**SPOCK2 (SPOCK2 protein), Bos taurus**

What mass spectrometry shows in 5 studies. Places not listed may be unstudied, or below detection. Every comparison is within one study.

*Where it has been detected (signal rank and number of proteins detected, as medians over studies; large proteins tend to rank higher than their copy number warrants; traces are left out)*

testis — #450 of 4400 (1 study)
vitreous humor — #280 of 1200 (1 study)
anterior pituitary — #1200 of 3800 (1 study)
arcuate nucleus — #2300 of 4300 (1 study)

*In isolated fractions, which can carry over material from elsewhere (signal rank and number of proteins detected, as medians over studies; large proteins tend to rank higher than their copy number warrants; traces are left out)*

rod outer segments, membranes — #880 of 2900 (1 study)